## Sphingolipid changes in human dermal fibroblasts after GOLPH3 knockdown

Human dermal fibroblasts were treated with siRNA against GOLPH3 and compared with untreated cells. GOLPH3 is a Golgi protein that sorts several sphingolipid enzymes into recycling vesicles, which keeps them in the Golgi and protects them from lysosomal degradation. Ceramides, sphingomyelins, hexosylceramides and lactosylceramides were quantified with a targeted panel.

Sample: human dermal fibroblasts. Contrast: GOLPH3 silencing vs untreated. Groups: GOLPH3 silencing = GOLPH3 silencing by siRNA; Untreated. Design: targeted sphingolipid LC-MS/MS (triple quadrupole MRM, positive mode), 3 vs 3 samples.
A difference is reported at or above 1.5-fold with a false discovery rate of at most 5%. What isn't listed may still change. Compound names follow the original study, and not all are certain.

Of 43 compounds tested, 4 were higher and none lower in “GOLPH3 silencing” than in “Untreated”.

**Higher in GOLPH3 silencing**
HexCer 18:1;O2/22:0; 1.9-fold, 3/3 agree
HexCer 18:1;O2/24:0; 1.7-fold, 3/3 agree
HexCer 18:1;O2/26:0; 1.7-fold, 3/3 agree
HexCer 18:1;O2/20:0; 1.7-fold, 3/3 agree

The lipids that rise are all hexosylceramides with saturated long and very-long acyl chains, from 20:0 to 26:0. This fits the idea that hexosylceramide builds up when less of it is converted onward to lactosylceramide. The comparison is against untreated cells rather than cells given a non-targeting siRNA, so transfection effects are not controlled.